Caenorhabditis elegans clec-67 C-type LECtin

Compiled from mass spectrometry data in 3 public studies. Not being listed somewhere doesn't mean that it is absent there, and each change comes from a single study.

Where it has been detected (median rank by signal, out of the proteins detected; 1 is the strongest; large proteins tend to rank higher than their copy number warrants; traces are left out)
• young adult — no. 3300 of 4900 (1 study)

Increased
• whole L1 larvae of Caenorhabditis elegans (wild type N2); UV-B (60 mJ/cm2, 6 h) vs mock treatment: 18-fold (n=5)
• whole L1 larvae of Caenorhabditis elegans lin-52(n771) mutants; UV-B (60 mJ/cm2, 6 h) vs mock treatment: 7.4-fold (n=5)
• whole adult C. elegans worms; day 5 vs day 1 of adulthood, wild type: 1.6-fold (n=4)
• whole adult C. elegans worms; daf-2(e1370) vs wild type, both at day 15 of adulthood: 1.8-fold (n=4)

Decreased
• whole L1 larvae of Caenorhabditis elegans; lin-52(n771) mutant vs wild type, both UV-B irradiated (60 mJ/cm2, 6 h): 1.9-fold (n=5)
• whole adult C. elegans worms; day 15 vs day 1 of adulthood, wild type: 2.3-fold (n=4)